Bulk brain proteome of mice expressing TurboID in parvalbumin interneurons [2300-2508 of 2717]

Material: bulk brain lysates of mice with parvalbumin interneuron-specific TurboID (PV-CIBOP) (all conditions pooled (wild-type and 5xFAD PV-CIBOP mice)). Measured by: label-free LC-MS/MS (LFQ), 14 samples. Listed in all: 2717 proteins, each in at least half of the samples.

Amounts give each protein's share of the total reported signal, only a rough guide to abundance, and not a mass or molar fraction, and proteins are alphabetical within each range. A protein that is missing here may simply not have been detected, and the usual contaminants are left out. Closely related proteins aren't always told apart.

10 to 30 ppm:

| symbol | protein id |
| --- | --- |
| Abcb1a/Abcb1b | P21447 |
| Acbd6 | Q9D061 |
| Acin1 | Q9JIX8 |
| Ado | Q6PDY2 |
| Ap3m1 | Q9JKC8 |
| Ap3s2 | Q8BSZ2 |
| Armt1 | A6H630 |
| Arpin | Q9D0A3 |
| Atl3 | Q91YH5 |
| Bax/Dhdh | Q07813 |
| Brox | Q8K2Q7 |
| Cacna1b | O55017 |
| Chmp6 | P0C0A3 |
| Ddx19a/Ddx25 | Q61655 |
| Dpm1 | O70152 |
| Eif5 | P59325 |
| Elfn1 | Q8C8T7 |
| Flna | Q8BTM8 |
| Fth1 | P09528 |
| Gga1 | Q8R0H9 |
| Ggct | Q9D7X8 |
| GOLGA7B | Q9D428 |
| Grik2 | P39087 |
| Hdac2/Hdac1 | P70288 |
| Ipcef1 | Q5DU31 |
| Kdsr | Q6GV12 |
| Lyrm4 | Q8K215 |
| Lysmd2 | Q9D7V2 |
| Mboat7 | Q8CHK3 |
| Mertk | Q60805 |
| Mrps5 | Q99N87 |
| Ncoa7 | Q6DFV7 |
| Ndufaf4 | Q9D1H6 |
| Nherf2 | Q9JHL1 |
| Nme3 | Q9WV85 |
| Nrbp2 | Q91V36 |
| Nudcd3 | Q8R1N4 |
| Obscn | A2AAJ9 |
| Pafah1b3 | Q61205 |
| Pfdn4 | E9Q6U4 |
| Pnpo | Q91XF0 |
| Prps2 | Q9CS42 |
| Prrt1 | O35449 |
| Pycr2/Pycr1 | Q922Q4 |
| Rab24 | P35290 |
| Rbfox2/Rbfox1 | Q8BP71 |
| Rftn2 | Q8CHX7 |
| Rimbp2 | Q80U40 |
| Scfd1 | Q8BRF7 |
| Sh3gl3 | Q62421 |
| Slc2a13 | Q3UHK1 |
| Slirp | Q9D8T7 |
| Snap29 | Q9ERB0 |
| Sncg | Q9Z0F7 |
| Snrpa/Snrpb2 | Q62189 |
| Tial1 | P70318 |
| Tln1 | P26039 |
| Tmem132b | F7BAB2 |
| Tomm40 | Q9QYA2 |
| Tomm6 | Q9CQN3 |
| Tpm2 | P58774 |
| Trnt1 | Q8K1J6 |
| Uap1l1 | Q3TW96 |
| Uba5 | Q8VE47 |
| Ube3c | Q80U95 |

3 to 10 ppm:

| symbol | accession |
| --- | --- |
| Abcb7 | Q61102 |
| Abcd2 | Q61285 |
| Abhd14b | Q8VCR7 |
| Adcy1 | O88444 |
| Agpat4 | Q8K4X7 |
| Aifm3 | Q3TY86 |
| Aip | O08915 |
| Apba2 | P98084 |
| Arhgap39 | P59281 |
| Asah1 | Q9WV54 |
| C1ql3/C1ql2 | Q9ESN4 |
| C3 | P01027 |
| Cacna1a | P97445 |
| Ccm2 | Q8K2Y9 |
| Cfap418 | Q3UJP5 |
| Chgb | P16014 |
| Chp1 | P61022 |
| Coro2a | Q8C0P5 |
| Cpt1c | Q8BGD5 |
| Crocc | Q8CJ40 |
| Cryzl1 | Q921W4 |
| Cstf2/Cstf2t | Q8BIQ5 |
| Dag1 | Q62165 |
| Dagla | Q6WQJ1 |
| Dgkg | Q91WG7 |
| Dnaja4 | Q9JMC3 |
| Dnajb1 | Q9QYJ3 |
| Dnajc13 | G3X922 |
| Eif6 | O55135 |
| Emc2 | Q9CRD2 |
| Emc4 | Q9CZX9 |
| Eml1 | Q05BC3 |
| Eppk1 | Q8R0W0 |
| Ero1a | Q8R180 |
| Exoc1 | Q8R3S6 |
| Fam171a2 | A2A699 |
| Fam234b | Q8BYI8 |
| Fmnl1 | Q9JL26 |
| Fmr1 | P35922 |
| Gaa | P70699 |
| Gabra3 | P26049 |
| Gabrb1 | P50571 |
| Gba2 | Q69ZF3 |
| Gbe1 | Q9D6Y9 |
| Gfus | P23591 |
| Gorasp2 | Q99JX3 |
| Gstk1 | Q9DCM2 |
| Gtpbp1 | O08582 |
| Habp4 | Q9JKS5 |
| Hdac11 | Q91WA3 |
| Hid1 | Q8R1F6 |
| Hip1 | Q8VD75 |
| Hjurp | Q6PG16 |
| Hnmt | Q91VF2 |
| Iglon5 | Q8HW98 |
| Il1rapl1 | P59823 |
| Impdh2 | P24547 |
| Iqsec3 | Q3TES0 |
| Itfg1 | Q99KW9 |
| Itgav | P43406 |
| Kcna4 | Q61423 |
| Kcnc1 | P15388 |
| Kcnc3 | Q63959 |
| Kiaa1671 | Q8BRV5 |
| Letmd1 | Q924L1 |
| Lgi3 | Q8K406 |
| Lrrc73 | F6U1P7 |
| Lztfl1 | Q9JHQ5 |
| Magi1 | Q6RHR9 |
| Mfsd4a | Q6PDC8 |
| Micu3 | Q9CTY5 |
| Mlc1 | Q8VHK5 |
| Mon2 | Q80TL7 |
| Myo1d | Q5SYD0 |
| Naa50 | Q6PGB6 |
| Nck2 | O55033 |
| Ncln | Q8VCM8 |
| Nipsnap3b | Q9CQE1 |
| Nmt2 | O70311 |
| Nop56 | Q9D6Z1 |
| Nrdc | Q8BHG1 |
| Nsa2 | Q9CR47 |
| Numb | Q9QZS3 |
| Opa3 | Q505D7 |
| Pam | P97467 |
| Pcdh9 | A0A0A6YY37 |
| Pef1 | Q8BFY6 |
| Pfas | Q5SUR0 |
| Pgbd5 | D3YZI9 |
| Pigs | Q6PD26 |
| Ppp6r3 | Q922D4 |
| Prkaa2 | Q8BRK8 |
| Prkag2 | Q91WG5 |
| Prune2 | Q52KR3 |
| Psd | Q5DTT2 |
| Ptgr3 | Q8BGC4 |
| Ptpn9 | O35239 |
| Rab27b/Rab27a | Q99P58 |
| Rab2b | P59279 |
| Rabggtb | P53612 |
| Ranbp2 | Q9ERU9 |
| Rcc2 | Q8BK67 |
| Rdh11 | Q9QYF1 |
| Rhot2 | Q8JZN7 |
| Rnf126 | Q91YL2 |
| Rnps1 | Q99M28 |
| Robo2 | Q7TPD3 |
| Rps24 | P62849 |
| Rragc/Rragd | Q99K70 |
| Rrbp1 | Q99PL5 |
| Sarm1 | Q6PDS3 |
| Sbds | P70122 |
| Scarb2 | O35114 |
| Sec23ip | Q6NZC7 |
| Serpina1c/Serpina1b/Serpina1a/… | Q00896 |
| Setd3 | Q91WC0 |
| Sez6l2 | Q4V9Z5 |
| Sf3a3 | Q9D554 |
| Sf3b2 | Q3UJB0 |
| Sh3kbp1 | Q8R550 |
| Slc25a51 | Q5HZI9 |
| Slc4a8 | Q8JZR6 |
| Snrpa1 | P57784 |
| Sorcs2 | Q9EPR5 |
| Specc1 | Q5SXY1 |
| Srsf4 | Q8VE97 |
| Synpr | Q8BGN8 |
| Tagln2 | Q9WVA4 |
| Tamm41 | Q3TUH1 |
| Tars3 | Q8BLY2 |
| Tcea1 | P10711 |
| Thnsl1 | Q8BH55 |
| Tmco1 | Q921L3 |
| Tmem263 | Q9DAM7 |
| Trappc10 | Q3TLI0 |
| Trpv2 | Q9WTR1 |
| Ttll12 | Q3UDE2 |
| Ubfd1 | Q78JW9 |
| Ufd1 | P70362 |
| Usp11 | Q99K46 |
| Usp24 | B1AY13 |
| Vipas39 | Q8BGQ1 |
| Xkr4 | Q5GH67 |
| Znf326 | O88291 |